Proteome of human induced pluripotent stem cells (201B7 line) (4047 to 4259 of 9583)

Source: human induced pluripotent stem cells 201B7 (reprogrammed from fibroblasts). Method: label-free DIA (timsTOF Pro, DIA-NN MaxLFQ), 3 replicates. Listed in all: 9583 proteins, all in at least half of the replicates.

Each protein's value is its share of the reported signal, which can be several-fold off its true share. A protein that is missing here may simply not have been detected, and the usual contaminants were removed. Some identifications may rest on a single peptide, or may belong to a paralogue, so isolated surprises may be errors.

TOR1A (Torsin-1A): 38 ppm; PHACTR4 (Phosphatase and actin regulator 4): 38 ppm; SRFBP1 (Serum response factor-binding protein 1): 38 ppm; MED22 (Mediator of RNA polymerase II transcription subunit 22): 38 ppm; KATNA1 (Katanin p60 ATPase-containing subunit A1): 38 ppm; ERCC3 (General transcription and DNA repair factor IIH helicase/translocase subunit XPB): 38 ppm; SURF6 (Surfeit locus protein 6): 38 ppm; PRTFDC1 (Phosphoribosyltransferase domain-containing protein 1): 38 ppm; TRNT1 (CCA tRNA nucleotidyltransferase 1, mitochondrial): 38 ppm; ATM (Serine-protein kinase ATM): 38 ppm; CLSTN1 (Calsyntenin-1): 38 ppm; CD63 (CD63 antigen): 38 ppm; PSEN1 (Presenilin-1): 38 ppm; ING5 (Inhibitor of growth protein 5): 38 ppm; ADAM17 (Disintegrin and metalloproteinase domain-containing protein 17): 38 ppm; MT-ND5 (NADH-ubiquinone oxidoreductase chain 5): 38 ppm; CDK6 (Cyclin-dependent kinase 6): 38 ppm; NKIRAS2 (NF-kappa-B inhibitor-interacting Ras-like protein 2): 38 ppm; GLT8D1 (Glycosyltransferase 8 domain-containing protein 1): 38 ppm; COQ6 (Ubiquinone biosynthesis monooxygenase COQ6, mitochondrial): 38 ppm; RANBP6 (Ran-binding protein 6): 38 ppm; ZBED1 (E3 SUMO-protein ligase ZBED1): 38 ppm; TBL2 (Transducin beta-like protein 2): 38 ppm.
TMEM161A (Transmembrane protein 161A): 38 ppm; KLHDC4 (Kelch domain-containing protein 4): 37 ppm; COQ5 (2-methoxy-6-polyprenyl-1,4-benzoquinol methylase, mitochondrial): 37 ppm; RAB12 (Ras-related protein Rab-12): 37 ppm; EIF4EBP2 (Eukaryotic translation initiation factor 4E-binding protein 2): 37 ppm; LRRFIP1 (Leucine-rich repeat flightless-interacting protein 1): 37 ppm; RUSF1 (RUS family member 1): 37 ppm; GPRC5B (G-protein coupled receptor family C group 5 member B): 37 ppm; SKA1 (SKA complex subunit 1): 37 ppm; FBXW2 (F-box/WD repeat-containing protein 2): 37 ppm; LRRC20 (Leucine-rich repeat-containing protein 20): 37 ppm; SNX8 (Sorting nexin-8): 37 ppm; CAND2 (Cullin-associated NEDD8-dissociated protein 2): 37 ppm; MSTO1 (Protein misato homolog 1): 37 ppm; COG5 (Conserved oligomeric Golgi complex subunit 5): 37 ppm; EMC8 (ER membrane protein complex subunit 8): 37 ppm; PALM2AKAP2 (PALM2-AKAP2 fusion protein): 37 ppm; HVCN1 (Voltage-gated hydrogen channel 1): 37 ppm; RFX1 (MHC class II regulatory factor RFX1): 37 ppm; MED24 (Mediator of RNA polymerase II transcription subunit 24): 37 ppm; SHC4 (SHC-transforming protein 4): 37 ppm; NSMCE3 (Non-structural maintenance of chromosomes element 3 homolog): 37 ppm; COX7A2L (Cytochrome c oxidase subunit 7A2-like, mitochondrial): 37 ppm.
CUEDC2 (CUE domain-containing protein 2): 37 ppm; SPECC1 (Cytospin-B): 37 ppm; DDX28 (Probable ATP-dependent RNA helicase DDX28): 37 ppm; HSCB (Iron-sulfur cluster co-chaperone protein HscB): 37 ppm; RIMOC1 (RAB7A-interacting MON1-CCZ1 complex subunit 1): 37 ppm; TXNL4A (Thioredoxin-like protein 4A): 37 ppm; FABP6 (Gastrotropin): 37 ppm; ACSS2 (Acetyl-coenzyme A synthetase, cytoplasmic): 37 ppm; ANKLE2 (Ankyrin repeat and LEM domain-containing protein 2): 37 ppm; FBXL18 (F-box/LRR-repeat protein 18): 37 ppm; DNAAF2 (Protein kintoun): 37 ppm; TOP3B (DNA topoisomerase 3-beta-1): 37 ppm; HSF1 (Heat shock factor protein 1): 37 ppm; CFL2 (Cofilin-2): 37 ppm; EOGT (EGF domain-specific O-linked N-acetylglucosamine transferase): 37 ppm; MMTAG2 (Multiple myeloma tumor-associated protein 2): 37 ppm; MYL6B (Myosin light chain 6B): 37 ppm; GOLGA5 (Golgin subfamily A member 5): 37 ppm; ECT2 (Protein ECT2): 37 ppm; FYTTD1 (UAP56-interacting factor): 37 ppm; RAB17 (Ras-related protein Rab-17): 37 ppm; CCNYL1 (Cyclin-Y-like protein 1): 37 ppm; ANAPC15 (Anaphase-promoting complex subunit 15): 37 ppm, detected in 2 of 3.
SEC61A2 (Protein transport protein Sec61 subunit alpha isoform 2): 37 ppm; PRKAR2B (cAMP-dependent protein kinase type II-beta regulatory subunit): 37 ppm; MARCHF5 (E3 ubiquitin-protein ligase MARCHF5): 37 ppm; PTPN14 (Tyrosine-protein phosphatase non-receptor type 14): 37 ppm; CWC15 (Spliceosome-associated protein CWC15 homolog): 37 ppm; COG2 (Conserved oligomeric Golgi complex subunit 2): 37 ppm; MTCL2 (Microtubule cross-linking factor 2): 37 ppm; BRD8 (Bromodomain-containing protein 8): 37 ppm; ZNF622 (Cytoplasmic 60S subunit biogenesis factor ZNF622): 37 ppm; PRC1 (Protein regulator of cytokinesis 1): 37 ppm; FECH (Ferrochelatase, mitochondrial): 37 ppm; LUC7L2 (Putative RNA-binding protein Luc7-like 2): 37 ppm; OGFR (Opioid growth factor receptor): 37 ppm; TXNDC9 (Thioredoxin domain-containing protein 9): 37 ppm; JADE3 (Protein Jade-3): 37 ppm; TRAPPC12 (Trafficking protein particle complex subunit 12): 37 ppm; ZNF146 (Zinc finger protein OZF): 37 ppm; TMEM165 (Putative divalent cation/proton antiporter TMEM165): 37 ppm; COBL (Protein cordon-bleu): 37 ppm; NOVA2 (RNA-binding protein Nova-2): 37 ppm; WDR41 (WD repeat-containing protein 41): 37 ppm; VRK2 (Serine/threonine-protein kinase VRK2): 37 ppm; MIS12 (Protein MIS12 homolog): 37 ppm.
SYF2 (Pre-mRNA-splicing factor SYF2): 37 ppm; PKN2 (Serine/threonine-protein kinase N2): 36 ppm; EAF1 (ELL-associated factor 1): 36 ppm; KIF16B (Kinesin-like protein KIF16B): 36 ppm; TWF1 (Twinfilin-1): 36 ppm; CYP27B1 (25-hydroxyvitamin D-1 alpha hydroxylase, mitochondrial): 36 ppm; WNK2 (Serine/threonine-protein kinase WNK2): 36 ppm; PARP2 (Poly [ADP-ribose] polymerase 2): 36 ppm; ATPAF2 (ATP synthase mitochondrial F1 complex assembly factor 2): 36 ppm; ACAD11 (Acyl-CoA dehydrogenase family member 11): 36 ppm; CNOT7 (CCR4-NOT transcription complex subunit 7): 36 ppm; PNPLA4 (Patatin-like phospholipase domain-containing protein 4): 36 ppm; MRPS33 (Small ribosomal subunit protein mS33): 36 ppm; MRPS18C (Small ribosomal subunit protein bS18m): 36 ppm; BCL7B (B-cell CLL/lymphoma 7 protein family member B): 36 ppm; EIF4G3 (Eukaryotic translation initiation factor 4 gamma 3): 36 ppm; GTPBP10 (GTP-binding protein 10): 36 ppm; GPX7 (Glutathione peroxidase 7): 36 ppm; SALL1 (Sal-like protein 1): 36 ppm; VHL (von Hippel-Lindau disease tumor suppressor): 36 ppm; HAUS1 (HAUS augmin-like complex subunit 1): 36 ppm; PEX5 (Peroxisomal targeting signal 1 receptor): 36 ppm; APOBEC3C (DNA dC->dU-editing enzyme APOBEC-3C): 36 ppm.
DHODH (Dihydroorotate dehydrogenase (quinone), mitochondrial): 36 ppm; RBBP9 (Serine hydrolase RBBP9): 36 ppm; TAF4 (Transcription initiation factor TFIID subunit 4): 36 ppm; MYO19 (Unconventional myosin-XIX): 36 ppm; TOE1 (Target of EGR1 protein 1): 36 ppm; ROCK1 (Rho-associated protein kinase 1): 36 ppm; SELENOT (Thioredoxin reductase-like selenoprotein T): 36 ppm; MYO9B (Unconventional myosin-IXb): 36 ppm; CDK5 (Cyclin-dependent kinase 5): 36 ppm; TMEM256 (Transmembrane protein 256): 36 ppm; TAF7 (Transcription initiation factor TFIID subunit 7): 36 ppm; MAP2 (Microtubule-associated protein 2): 36 ppm; EPHB4 (Ephrin type-B receptor 4): 36 ppm; IQGAP3 (Ras GTPase-activating-like protein IQGAP3): 36 ppm; RCC1L (RCC1-like G exchanging factor-like protein): 36 ppm; CDC37L1 (Hsp90 co-chaperone Cdc37-like 1): 36 ppm; CENPQ (Centromere protein Q): 36 ppm; MPC2 (Mitochondrial pyruvate carrier 2): 36 ppm; GNB1L (Guanine nucleotide-binding protein subunit beta-like protein 1): 36 ppm; PLPP6 (Polyisoprenoid diphosphate/phosphate phosphohydrolase PLPP6): 36 ppm; LAMTOR5 (Ragulator complex protein LAMTOR5): 36 ppm; NISCH (Nischarin): 36 ppm; BAZ2A (Bromodomain adjacent to zinc finger domain protein 2A): 36 ppm.
SHTN1 (Shootin-1): 36 ppm; CEP97 (Centrosomal protein of 97 kDa): 36 ppm; ELMO1 (Engulfment and cell motility protein 1): 36 ppm; PEX3 (Peroxisomal biogenesis factor 3): 36 ppm; PPP2R5A (Serine/threonine-protein phosphatase 2A 56 kDa regulatory subunit alpha isoform): 36 ppm; CHCHD6 (MICOS complex subunit MIC25): 36 ppm; AHNAK (Neuroblast differentiation-associated protein AHNAK): 36 ppm; AKAP8L (A-kinase anchor protein 8-like): 36 ppm; DAPK3 (Death-associated protein kinase 3): 36 ppm; ITPR3 (Inositol 1,4,5-trisphosphate-gated calcium channel ITPR3): 36 ppm; ZNF106 (Zinc finger protein 106): 36 ppm; RALGAPB (Ral GTPase-activating protein subunit beta): 36 ppm; RBM15B (Putative RNA-binding protein 15B): 36 ppm; VCPIP1 (Deubiquitinating protein VCPIP1): 36 ppm; XPNPEP3 (Xaa-Pro aminopeptidase 3): 36 ppm; TIMM29 (Mitochondrial import inner membrane translocase subunit Tim29): 36 ppm; MEST (Mesoderm-specific transcript homolog protein): 36 ppm; PIAS4 (E3 SUMO-protein ligase PIAS4): 36 ppm; NEPRO (Nucleolus and neural progenitor protein): 36 ppm; CD99 (CD99 antigen): 36 ppm; PYGL (Glycogen phosphorylase, liver form): 36 ppm; WRAP53 (Telomerase Cajal body protein 1): 36 ppm; DGCR8 (Microprocessor complex subunit DGCR8): 36 ppm.
HINT3 (Adenosine 5'-monophosphoramidase HINT3): 36 ppm; TBC1D5 (TBC1 domain family member 5): 36 ppm; METTL2A (tRNA N(3)-cytidine methyltransferase METTL2A): 36 ppm; EXTL3 (Exostosin-like 3): 36 ppm; SULT1A1 (Sulfotransferase 1A1): 36 ppm; CCDC51 (Mitochondrial potassium channel): 36 ppm; KIF14 (Kinesin-like protein KIF14): 36 ppm; PCYT1A (Choline-phosphate cytidylyltransferase A): 36 ppm; GGA3 (ADP-ribosylation factor-binding protein GGA3): 35 ppm; GTPBP2 (GTP-binding protein 2): 35 ppm; SEL1L (Protein sel-1 homolog 1): 35 ppm; LRRC14 (Leucine-rich repeat-containing protein 14): 35 ppm; MTG1 (Mitochondrial ribosome-associated GTPase 1): 35 ppm; PTDSS2 (Phosphatidylserine synthase 2): 35 ppm; UBL7 (Ubiquitin-like protein 7): 35 ppm; KDM3A (Lysine-specific demethylase 3A): 35 ppm; MSMO1 (Methylsterol monooxygenase 1): 35 ppm; ACAP2 (Arf-GAP with coiled-coil, ANK repeat and PH domain-containing protein 2): 35 ppm; TCEAL8 (Transcription elongation factor A protein-like 8): 35 ppm; FARP1 (FERM, ARHGEF and pleckstrin domain-containing protein 1): 35 ppm; L3MBTL2 (Lethal(3)malignant brain tumor-like protein 2): 35 ppm; SH3BP4 (SH3 domain-binding protein 4): 35 ppm; PHKG2 (Phosphorylase b kinase gamma catalytic chain, liver/testis isoform): 35 ppm.
RUSC2 (AP-4 complex accessory subunit RUSC2): 35 ppm; TP53BP2 (Apoptosis-stimulating of p53 protein 2): 35 ppm; UQCC2 (Ubiquinol-cytochrome c reductase complex assembly factor 2): 35 ppm; SEMA6A (Semaphorin-6A): 35 ppm; FPGS (Folylpolyglutamate synthase, mitochondrial): 35 ppm; COX6A1 (Cytochrome c oxidase subunit 6A1, mitochondrial): 35 ppm; C1GALT1 (Glycoprotein-N-acetylgalactosamine 3-beta-galactosyltransferase 1): 35 ppm; PNISR (Arginine/serine-rich protein PNISR): 35 ppm; EXTL2 (Exostosin-like 2): 35 ppm; TIPIN (TIMELESS-interacting protein): 35 ppm; SLAIN2 (SLAIN motif-containing protein 2): 35 ppm; POP5 (Ribonuclease P/MRP protein subunit POP5): 35 ppm; SMG8 (Nonsense-mediated mRNA decay factor SMG8): 35 ppm; KIF13B (Kinesin-like protein KIF13B): 35 ppm; KRI1 (Protein KRI1 homolog): 35 ppm; MED4 (Mediator of RNA polymerase II transcription subunit 4): 35 ppm; GOLGA7 (Golgin subfamily A member 7): 35 ppm; TSPYL5 (Testis-specific Y-encoded-like protein 5): 35 ppm; MFSD5 (Molybdate-anion transporter): 35 ppm; CEP192 (Centrosomal protein of 192 kDa): 35 ppm; RWDD1 (RWD domain-containing protein 1): 35 ppm; RABEPK (Rab9 effector protein with kelch motifs): 35 ppm; NAF1 (H/ACA ribonucleoprotein complex non-core subunit NAF1): 35 ppm.
LIMK1 (LIM domain kinase 1): 35 ppm; ARID1B (AT-rich interactive domain-containing protein 1B): 35 ppm; GCFC2 (Intron Large complex component GCFC2): 35 ppm; NDUFAF1 (Complex I intermediate-associated protein 30, mitochondrial): 35 ppm; TERF2 (Telomeric repeat-binding factor 2): 35 ppm; G3BP2 (Ras GTPase-activating protein-binding protein 2): 35 ppm.